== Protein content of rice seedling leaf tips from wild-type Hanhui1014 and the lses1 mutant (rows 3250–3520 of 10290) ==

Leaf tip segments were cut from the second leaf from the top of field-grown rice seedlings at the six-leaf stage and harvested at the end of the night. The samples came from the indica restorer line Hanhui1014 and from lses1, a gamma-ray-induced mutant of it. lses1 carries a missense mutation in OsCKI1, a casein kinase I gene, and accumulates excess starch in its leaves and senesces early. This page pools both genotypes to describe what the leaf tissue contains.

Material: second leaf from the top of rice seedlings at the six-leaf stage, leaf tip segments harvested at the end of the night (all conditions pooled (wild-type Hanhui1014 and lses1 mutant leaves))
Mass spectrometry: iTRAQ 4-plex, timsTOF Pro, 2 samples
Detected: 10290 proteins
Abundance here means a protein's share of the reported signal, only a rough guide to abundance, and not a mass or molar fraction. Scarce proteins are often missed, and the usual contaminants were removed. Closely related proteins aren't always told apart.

rank	gene_or_accession	accession	protein	abundance (ppm)
3250	A0A0E0J3A2	A0A0E0J3A2	Germin-like protein	50
3251	A0A0E0I729	A0A0E0I729	Tryptophan synthase	50
3252	OsI_27728	A2YR01	Tryptophan synthase	50
3253	orp1	I0J1B9	Tryptophan synthase	50
3254	A0A0E0I2F1	A0A0E0I2F1	SEC7 domain-containing protein	50
3255	OsI_17371	A2XXG5	SEC7 domain-containing protein	50
3256	A0A0E0I2F0	A0A0E0I2F0	SEC7 domain-containing protein	50
3257	OsI_05215	B8A971	Uridine 5'-monophosphate synthase	49
3258	UMPS1	Q9LDN2	Uridine 5'-monophosphate synthase	49
3259	A0A0E0FLK8	A0A0E0FLK8	NADH:flavin oxidoreductase/NADH oxidase N-terminal domain-containing protein	49
3260	OsI_01959	A2WQ25	NADH:flavin oxidoreductase/NADH oxidase N-terminal domain-containing protein	49
3261	OsI_03643	A2WUT5	Glycosyltransferase	49
3262	OsJ_03365	A2ZXK1	Glycosyltransferase	49
3263	A0A0E0FSS2	A0A0E0FSS2	Glycosyltransferase	49
3264	Os01g0734600	Q942C5	Glycosyltransferase	49
3265	A0A0E0GCU9	A0A0E0GCU9	Cyanobacterial aminoacyl-tRNA synthetase CAAD domain-containing protein	49
3266	A0A0E0IC91	A0A0E0IC91	Uncharacterized protein	49
3267	OsI_29344	A2YVI4	Uncharacterized protein	49
3268	OJ1641_C04.125	Q8LI89	Glutamine-dependent NAD(+) synthetase	49
3269	A0A0E0HX31	A0A0E0HX31	Glutamine-dependent NAD(+) synthetase	49
3270	OsI_25032	A2YII8	Glutamine-dependent NAD(+) synthetase	49
3271	Os07g0167100	Q0D8D4	Glutamine-dependent NAD(+) synthetase	49
3272	AGO4B	Q0JF58	Protein argonaute 4B	49
3273	OsI_14737	B8AUX7	Uncharacterized protein	49
3274	H0820C10.3	Q01MP5	H0820C10.3 protein	49
3275	OsI_37607	A2ZIF9	Uncharacterized protein	49
3276	OsI_00054	A2WJQ7	NmrA-like domain-containing protein	49
3277	OsJ_00053	A2ZNC6	NmrA-like domain-containing protein	49
3278	A0A0E0FF08	A0A0E0FF08	NmrA-like domain-containing protein	49
3279	Os01g0106400	Q9FTN5	Os01g0106400 protein	49
3280	SG12	Q0DKF0	Large ribosomal subunit protein uL16y	49
3281	OsJ_17273	B7EBT7	60s ribosomal protein	49
3282	OsI_18615	B8AYH0	Large ribosomal subunit protein uL16y	49
3283	Os10g0159700	Q7G754	Hsp20/alpha crystallin family protein expressed	49
3284	OsI_32806	A2Z584	SHSP domain-containing protein	49
3285	A0A0E0IPV0	A0A0E0IPV0	SHSP domain-containing protein	49
3286	Q45TD8	Q45TD8	CIA	49
3287	Os09g0465600	Q6YXI1	Glucose-6-phosphate isomerase	49
3288	A0A0E0FXE6	A0A0E0FXE6	Uncharacterized protein	49
3289	P0582D05.112	Q84UR8	Cold shock domain protein 2	49
3290	A0A0E0H8I8	A0A0E0H8I8	Uncharacterized protein	49
3291	Os05g0111200	Q65XV6	Os05g0111200 protein	49
3292	OsI_18168	B8AWZ4	Uncharacterized protein	49
3293	A0A0E0GC17	A0A0E0GC17	Heat shock 70 kDa protein 17	49
3294	OSIGBa0140J09.2	Q01I19	OSIGBa0140J09.2 protein	49
3295	Os04g0514400	Q7XSJ9	OSJNBb0070J16.4 protein	49
3296	OsI_16629	B8AS36	Peptidoglycan binding-like domain-containing protein	49
3297	OsJ_15450	B9FG48	Peptidoglycan binding-like domain-containing protein	49
3298	A0A0E0HQI7	A0A0E0HQI7	Stress-response A/B barrel domain-containing protein	49
3299	Os07g0609000	Q6YTX5	Os07g0609000 protein	49
3300	OsI_26826	B8B8C8	Stress-response A/B barrel domain-containing protein	49
3301	OsI_09744	B8ALV7	Riboflavin biosynthesis protein PYRD, chloroplastic	48
3302	OsJ_09181	B9FAG7	Riboflavin biosynthesis protein PYRD, chloroplastic	48
3303	LOC_Os03g02600	Q10SM6	Os03g0117200 protein	48
3304	A0A0E0IK37	A0A0E0IK37	Riboflavin biosynthesis protein PYRD, chloroplastic	48
3305	A0A0E0I5X2	A0A0E0I5X2	Peptidylprolyl isomerase	48
3306	OsI_27400	A2YQ40	Uncharacterized protein	48
3307	A0A0E0JBN1	A0A0E0JBN1	Peptidase A1 domain-containing protein	48
3308	LOC_Os12g39360	Q2QN11	Eukaryotic aspartyl protease family protein expressed	48
3309	OsI_38901	A2ZM43	Peptidase A1 domain-containing protein	48
3310	OSIGBa0150F01.9	Q01IL1	ATP-dependent 6-phosphofructokinase	48
3311	PFK	A0A0E0H1Y2	ATP-dependent 6-phosphofructokinase	48
3312	Os11g0603200	Q2R1J1	ABC transporter family protein expressed	48
3313	Os03g0176700	B9FBM2	Os03g0176600 protein	48
3314	OsI_26545	B8B7J3	Phytocyanin domain-containing protein	48
3315	A0A0E0I2J5	A0A0E0I2J5	Phytocyanin domain-containing protein	48
3316	Os09g0315700	A0A0P0XLG1	Os09g0315700 protein	48
3317	OsJ_28834	Q69LW4	Putative phosphoenolpyruvate carboxylase	48
3318	A0A0E0I701	A0A0E0I701	X8 domain-containing protein	48
3319	OsI_28283	A2YSI0	glucan endo-1,3-beta-D-glucosidase	48
3320	OsI_15946	B8ATZ8	Alkaline/neutral invertase	48
3321	Os04g0432400	Q0JD43	OSJNBa0084A10.16 protein	48
3322	A0A0E0FYT7	A0A0E0FYT7	Pyridoxal phosphate homeostasis protein	48
3323	Os01g0950866	B9EWG6	Pyridoxal phosphate homeostasis protein	48
3324	OsI_05211	B8A968	Pyridoxal phosphate homeostasis protein	48
3325	HO1	Q69XJ4	Heme oxygenase 1, chloroplastic	48
3326	A0A0E0HT79	A0A0E0HT79	heme oxygenase (biliverdin-producing)	48
3327	OsJ_18003	B9FNT1	Coatomer subunit delta	48
3328	Os04g0643300	Q0J9M3	Os04g0643300 protein	48
3329	OSJNBa0033G05.5	Q7X8V9	OSJNBa0033G05.5 protein	48
3330	LOC_Os03g59320	Q84M38	Expressed protein	48
3331	A0A0E0GVC9	A0A0E0GVC9	Chaperonin-like RbcX protein	48
3332	OsI_13997	A2XN64	Uncharacterized protein	48
3333	A0A0E0IB06	A0A0E0IB06	Core domain-containing protein	48
3334	OsI_29023	A2YUL8	Core domain-containing protein	48
3335	Os08g0369700	A3BSI8	Os08g0369700 protein	48
3336	A0A0E0IM66	A0A0E0IM66	MORF/ORRM1/DAG-like MORF domain-containing protein	47
3337	Os05g0460000	Q6L509	Os05g0460000 protein	47
3338	OsI_22123	A2YAK8	SCP2 domain-containing protein	47
3339	P0021C04.26-1	Q69TW4	Os06g0211300 protein	47
3340	A0A0E0HMM6	A0A0E0HMM6	SCP2 domain-containing protein	47
3341	OsI_17049	B8AT52	Superoxide dismutase copper chaperone	47
3342	OSIGBa0147H17.7	Q01JW6	OSIGBa0147H17.7 protein	47
3343	A0A0E0IQ18	A0A0E0IQ18	Uncharacterized protein	47
3344	OsJ_23874	B9FWP5	Uncharacterized protein	47
3345	OsI_25661	B8B575	Uncharacterized protein	47
3346	OsI_21204	A2Y832	AB hydrolase-1 domain-containing protein	47
3347	A0A0E0JCX7	A0A0E0JCX7	Metallo-beta-lactamase domain-containing protein	47
3348	OsI_39291	A2ZN76	Metallo-beta-lactamase domain-containing protein	47
3349	LOC_Os12g44370	Q2QLI3	Expressed protein	47
3350	Os06g0110100	Q8H684	protein-tyrosine-phosphatase	47
3351	A0A0E0HJS4	A0A0E0HJS4	protein-tyrosine-phosphatase	47
3352	OsI_28073	B8BBE6	Sugar phosphate transporter domain-containing protein	47
3353	A0A0E0I7Y8	A0A0E0I7Y8	Sugar phosphate transporter domain-containing protein	47
3354	Os08g0187800	Q6YZC3	Glucose-6-phosphate/phosphate translocator	47
3355	Q94JS6	Q94JS6	Glucose-6-phosphate/phosphate translocator	47
3356	Os05g0135800	Q75L45	Os05g0135800 protein	47
3357	OsI_18361	B8AXN6	non-specific serine/threonine protein kinase	47
3358	A0A0E0HIJ8	A0A0E0HIJ8	Peptidase A1 domain-containing protein	47
3359	Os05g0567100	Q0DFW1	Aspartic proteinase oryzasin 1	47
3360	A0A0E0HIK1	A0A0E0HIK1	Peptidase A1 domain-containing protein	47
3361	OsI_21016	A2Y7J9	Aspartic proteinase oryzasin-1	47
3362	A0A0E0HIK0	A0A0E0HIK0	Peptidase A1 domain-containing protein	47
3363	BGLU31	B7F7K7	Beta-glucosidase 31	47
3364	A0A0E0FIV4	A0A0E0FIV4	4-hydroxy-7-methoxy-3-oxo-3,4-dihydro-2H-1,4-benzoxazin-2-yl glucosidebeta-D-glucosidase	47
3365	A0A0E0FIV3	A0A0E0FIV3	4-hydroxy-7-methoxy-3-oxo-3,4-dihydro-2H-1,4-benzoxazin-2-yl glucosidebeta-D-glucosidase	47
3366	Os09g0511600	A0A0P0XPM4	Os09g0511600 protein	47
3367	OsI_32014	B8BDH8	Beta-glucosidase	47
3368	OsI_14491	A2XPH9	Uncharacterized protein	47
3369	A0A0E0GY26	A0A0E0GY26	Uncharacterized protein	47
3370	PIP2-6	Q7XLR1	Probable aquaporin PIP2-6	47
3371	OsI_15427	A2XS31	40S ribosomal protein S27	47
3372	A0A0E0I0M3	A0A0E0I0M3	40S ribosomal protein S27	47
3373	Os04g0399000	A0A0P0WA00	40S ribosomal protein S27	47
3374	OSIGBa0111I14.2	Q01L64	40S ribosomal protein S27	47
3375	Os02g0478700	Q6K5R5	40S ribosomal protein S27	47
3376	A0A0E0H053	A0A0E0H053	40S ribosomal protein S27	47
3377	H0209H04.7	Q01L31	40S ribosomal protein S27	47
3378	Os04g0346100	Q7XVZ0	40S ribosomal protein S27	47
3379	OsI_07209	A2X4T7	40S ribosomal protein S27	47
3380	OsJ_14646	B9FEZ1	40S ribosomal protein S27	47
3381	A0A0E0HLV5	A0A0E0HLV5	Dolichyl-diphosphooligosaccharide--protein glycosyltransferase 48 kDa subunit	47
3382	OsJ_23522	B9FW46	Dolichyl-diphosphooligosaccharide--protein glycosyltransferase 48 kDa subunit	47
3383	OsI_25342	B8B8E2	Dolichyl-diphosphooligosaccharide--protein glycosyltransferase 48 kDa subunit	47
3384	OST48	Q6ZLK0	Dolichyl-diphosphooligosaccharide--protein glycosyltransferase 48 kDa subunit	47
3385	A0A0E0JBF1	A0A0E0JBF1	Purple acid phosphatase	47
3386	A0A0E0JBF2	A0A0E0JBF2	Purple acid phosphatase	47
3387	A0A0E0I9B8	A0A0E0I9B8	Preprotein translocase subunit SECY, chloroplastic	47
3388	OsI_28473	B8B8S6	Preprotein translocase subunit SECY, chloroplastic	47
3389	DBB1	Q6L4S0	DNA damage-binding protein 1	47
3390	OsI_21216	B8AXJ2	DNA damage-binding protein 1	47
3391	P0705A05.136	Q7EZK2	Putative transcriptional regulator	47
3392	Os08g0566000	Q0J3L2	Os08g0566000 protein	47
3393	A0A0E0IYC1	A0A0E0IYC1	RRM domain-containing protein	47
3394	Os04g0636900	Q0J9Q1	OSJNBb0034I13.9 protein	47
3395	A0A0E0GKM5	A0A0E0GKM5	RRM domain-containing protein	47
3396	A0A0E0GKM6	A0A0E0GKM6	RRM domain-containing protein	47
3397	OsI_26193	B8B6M5	Uncharacterized protein	47
3398	A0A0E0I1E3	A0A0E0I1E3	Uncharacterized protein	47
3399	P0048D08.132	Q8H4B9	Os07g0516200 protein	47
3400	OsJ_13054	B9F6W4	protein-serine/threonine phosphatase	47
3401	A0A0E0I379	A0A0E0I379	Saccharopine dehydrogenase NADP binding domain-containing protein	47
3402	OsI_26734	A2YNC3	Saccharopine dehydrogenase NADP binding domain-containing protein	47
3403	OsI_17724	B8AVL7	COP9 signalosome complex subunit 5	47
3404	A0A0E0H6W6	A0A0E0H6W6	COP9 signalosome complex subunit 5	47
3405	CSN5	Q8H936	COP9 signalosome complex subunit 5	47
3406	jab1	O81388	Jab1 protein	47
3407	OsI_37618	B8BND6	Uncharacterized protein	46
3408	A0A0E0G4P9	A0A0E0G4P9	signal peptidase I	46
3409	Os02g0267000	Q6ERV1	Os02g0267000 protein	46
3410	OsI_19311	A2Y2S7	Uncharacterized protein	46
3411	A0A0E0HC03	A0A0E0HC03	Uncharacterized protein	46
3412	Os05g0292800	Q0DJF5	Os05g0292800 protein	46
3413	OsI_00178	B8ACZ8	ABC transporter domain-containing protein	46
3414	Os01g0121700	Q9ARU4	Os01g0121700 protein	46
3415	A0A0E0FFI8	A0A0E0FFI8	ABC transporter domain-containing protein	46
3416	LOC_Os10g39930	Q336V3	Cytochrome P450 family protein expressed	46
3417	A0A0E0IW00	A0A0E0IW00	Uncharacterized protein	46
3418	OsI_34547	B8BI40	Carotene epsilon-monooxygenase, chloroplastic	46
3419	A0A0E0IW04	A0A0E0IW04	Uncharacterized protein	46
3420	OSJNBa0001O14.16	Q9AV27	Putative cytochrome P450 monooxygenase	46
3421	OEP80	Q6H7M7	Outer envelope protein 80, chloroplastic	46
3422	A0A0E0G3A2	A0A0E0G3A2	Outer envelope protein 80, chloroplastic	46
3423	A0A0E0IDA7	A0A0E0IDA7	Protein transport protein SEC23	46
3424	A0A0E0IDA8	A0A0E0IDA8	Protein transport protein SEC23	46
3425	OsJ_14927	B9FFD5	Uncharacterized protein	46
3426	Os04g0443900	A0A0P0WAW0	Os04g0443900 protein	46
3427	A0A0E0H1C5	A0A0E0H1C5	Uncharacterized protein	46
3428	Os03g0134300	Q10S55	ATP phosphoribosyltransferase, chloroplastic	46
3429	A0A0E0GGD7	A0A0E0GGD7	ATP phosphoribosyltransferase	46
3430	A0A0E0GQY6	A0A0E0GQY6	Histone-binding protein RBBP4-like N-terminal domain-containing protein	46
3431	A0A0E0GQY5	A0A0E0GQY5	Histone-binding protein RBBP4-like N-terminal domain-containing protein	46
3432	Os03g0851300	Q851Y6	Os03g0851300 protein	46
3433	OsI_14352	B8ANQ0	PCI domain-containing protein	46
3434	A0A0E0GWL3	A0A0E0GWL3	PCI domain-containing protein	46
3435	OsJ_13391	A3APT6	PCI domain-containing protein	46
3436	Os05g0456300	A0A0P0WN55	Os05g0456300 protein	46
3437	AKR4	B8AYU7	Aldo-keto reductase	46
3438	A0A0E0G587	A0A0E0G587	flavonoid 3'-monooxygenase	46
3439	CYP75B3	Q7G602	Flavonoid 3'-monooxygenase CYP75B3	46
3440	OsI_33047	A2Z5X3	flavonoid 3'-monooxygenase	46
3441	A0A0E0HRH8	A0A0E0HRH8	methionine--tRNA ligase	46
3442	OsI_23153	B8B332	methionine--tRNA ligase	46
3443	OsJ_21495	B9FTH9	methionine--tRNA ligase	46
3444	Os06g0508700	Q0DBY0	Os06g0508700 protein	46
3445	OSJNBb0072N21.10	Q7XSW7	Glycerol-3-phosphate dehydrogenase	46
3446	OSIGBa0101A01.3	Q01LW8	Glycerol-3-phosphate dehydrogenase	46
3447	A0A0E0IQK7	A0A0E0IQK7	Glycerol-3-phosphate dehydrogenase	46
3448	A0A0E0IUQ1	A0A0E0IUQ1	AB hydrolase-1 domain-containing protein	45
3449	A0A0E0IUQ3	A0A0E0IUQ3	AB hydrolase-1 domain-containing protein	45
3450	A6MZT1	A6MZT1	Plastid-specific 30S ribosomal protein	45
3451	OsI_16175	A2XU97	30S ribosomal protein 3, chloroplastic	45
3452	A0A0E0H1Q6	A0A0E0H1Q6	30S ribosomal protein 3, chloroplastic	45
3453	Os04g0461100	Q7XUV4	OSJNBa0072F16.12 protein	45
3454	H0219H12.12	Q01II5	H0219H12.12 protein	45
3455	OsI_37710	B8BNH6	3-methyl-2-oxobutanoate dehydrogenase (2-methylpropanoyl-transferring)	45
3456	A0A0E0ILW7	A0A0E0ILW7	3-methyl-2-oxobutanoate dehydrogenase (2-methylpropanoyl-transferring)	45
3457	A0A0E0ILW8	A0A0E0ILW8	3-methyl-2-oxobutanoate dehydrogenase (2-methylpropanoyl-transferring)	45
3458	Os12g0183100	Q2QWT8	2-oxoisovalerate dehydrogenase alpha subunit mitochondrial putative expressed	45
3459	LOC_Os12g08260	Q2QWT6	2-oxoisovalerate dehydrogenase alpha subunit mitochondrial putative expressed	45
3460	OsJ_35450	B9GC70	3-methyl-2-oxobutanoate dehydrogenase (2-methylpropanoyl-transferring)	45
3461	OsJ_26296	B9FZF5	RRM domain-containing protein	45
3462	Os08g0190200	A0A0P0XCP2	Os08g0190200 protein	45
3463	B1099H05.42	Q6YZ94	Putative RNA Binding Protein 45	45
3464	A0A0E0I810	A0A0E0I810	RRM domain-containing protein	45
3465	Os02g0171100	Q6H703	Glyceraldehyde-3-phosphate dehydrogenase	45
3466	OsI_06028	B8AII9	Glyceraldehyde-3-phosphate dehydrogenase	45
3467	GAPDH	O22387	Glyceraldehyde-3-phosphate dehydrogenase	45
3468	A0A0E0I4E0	A0A0E0I4E0	Uncharacterized protein	45
3469	A0A0E0I4D9	A0A0E0I4D9	Uncharacterized protein	45
3470	A0A0E0I4D8	A0A0E0I4D8	Uncharacterized protein	45
3471	OSIGBa0136O08-OSIGBa0153H12.9	Q01HB5	OSIGBa0136O08-OSIGBa0153H12.9 protein	45
3472	A0A0E0I8L1	A0A0E0I8L1	NADP-dependent oxidoreductase domain-containing protein	45
3473	OsI_14819	A2XQB0	NADP-dependent oxidoreductase domain-containing protein	45
3474	Os04g0167800	Q7X8G7	OSJNBb0089K06.1 protein	45
3475	FAHD2	Q10B63	Oxaloacetate tautomerase FAHD2, mitochondrial	45
3476	OsI_14154	A2XNL0	Fumarylacetoacetase-like C-terminal domain-containing protein	45
3477	A0A0E0GVX5	A0A0E0GVX5	Fumarylacetoacetase-like C-terminal domain-containing protein	45
3478	A0A0E0FLJ4	A0A0E0FLJ4	Uncharacterized protein	45
3479	OsI_01883	B8A7X3	Uncharacterized protein	45
3480	Os01g0358300	Q5ZBW3	Os01g0358300 protein	45
3481	LOC_Os12g42550	H2KX66	Methyl-CpG binding domain containing protein expressed	45
3482	A0A0E0G9H1	A0A0E0G9H1	MBD domain-containing protein	45
3483	OsI_39154	B8BN22	MBD domain-containing protein	45
3484	Os12g0620400	Q2QM23	Methyl-CpG binding domain containing protein expressed	45
3485	OsI_21888	A2Y9Y3	Fe2OG dioxygenase domain-containing protein	45
3486	Os06g0178500	Q8H620	Os06g0176700 protein	45
3487	OsI_00606	B8ADI4	Phospholipase/carboxylesterase/thioesterase domain-containing protein	45
3488	Os01g0175000	Q94E46	Os01g0175000 protein	45
3489	A0A0E0FH05	A0A0E0FH05	Phospholipase/carboxylesterase/thioesterase domain-containing protein	45
3490	OsI_25581	B8B4Z1	Uncharacterized protein	44
3491	A0A0E0HYZ6	A0A0E0HYZ6	Phosphoglycerate dehydrogenase	44
3492	A0A0E0HYZ4	A0A0E0HYZ4	Phosphoglycerate dehydrogenase	44
3493	OsI_31717	A2Z282	Dicarboxylate transporter 2.1, chloroplastic	44
3494	A0A0E0IL28	A0A0E0IL28	Citrate transporter-like domain-containing protein	44
3495	GF14E	Q6EUP4	14-3-3-like protein GF14-E	44
3496	OsI_07806	A2X6G8	14-3-3 domain-containing protein	44
3497	A0A0E0G8U5	A0A0E0G8U5	14-3-3 domain-containing protein	44
3498	OsJ_30905	B9G7T2	V-type proton ATPase subunit a	44
3499	LOC_Os10g10500	Q33AF5	V-type proton ATPase subunit a	44
3500	OsI_32928	B8BG04	V-type proton ATPase subunit a	44
3501	rpl23-A	P0C450	Large ribosomal subunit protein uL23cz/uL23cy	44
3502	OsI_24449	B8B2H7	NADH dehydrogenase [ubiquinone] 1 beta subcomplex subunit 9	44
3503	Os06g0714100	Q5Z7T4	Complex 1 family protein-like	44
3504	A0A0E0HVC7	A0A0E0HVC7	NADH dehydrogenase [ubiquinone] 1 beta subcomplex subunit 9	44
3505	A0A0E0HLP7	A0A0E0HLP7	Cystathionine beta-lyase, chloroplastic	44
3506	A0A0E0GS86	A0A0E0GS86	Germin-like protein	44
3507	oxo4	A2XKX4	Oxalate oxidase 4	44
3508	Os03g0694000	Q851K1	Germin-like protein 3-6	44
3509	GLO4	B8B8K5	Peroxisomal (S)-2-hydroxy-acid oxidase GLO4	44
3510	OsI_07431	A2X5F3	Tr-type G domain-containing protein	44
3511	A0A0E0G7F6	A0A0E0G7F6	Tr-type G domain-containing protein	44
3512	Os02g0519900	Q6H4L2	Elongation factor 2	44
3513	A0A0E0IFG6	A0A0E0IFG6	Cytochrome P450	44
3514	OsI_30148	A2YXT2	Cytochrome P450	44
3515	Os02g0194800	Q6H7Q8	Os02g0194800 protein	44
3516	OsI_06222	B8AJB2	TBCC domain-containing protein 1	44
3517	Os02g0759900	Q6K8D8	Os02g0759900 protein	44
3518	A0A0E0GD90	A0A0E0GD90	Cyanobacterial aminoacyl-tRNA synthetase CAAD domain-containing protein	44
3519	OsI_09016	A2X9U5	Cyanobacterial aminoacyl-tRNA synthetase CAAD domain-containing protein	44
3520	A0A0E0FIC7	A0A0E0FIC7	phosphoenolpyruvate carboxylase	44